== recA – Protein RecA, Yersinia pestis ==

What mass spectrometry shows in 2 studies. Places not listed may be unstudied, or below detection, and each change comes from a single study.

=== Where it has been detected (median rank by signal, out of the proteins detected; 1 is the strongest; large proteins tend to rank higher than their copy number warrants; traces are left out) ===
• cultured cells [#95 of 1600 (1 study)]
• flea proventriculus (Yersinia pestis with Xenopsylla cheopis) [#460 of 1300 (1 study)]

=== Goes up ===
• hdfR deletion vs wild type, grown at 37 °C — Yersinia pestis KIM10+ grown in LB broth at 37 °C to mid-exponential phase — 3× (n=5)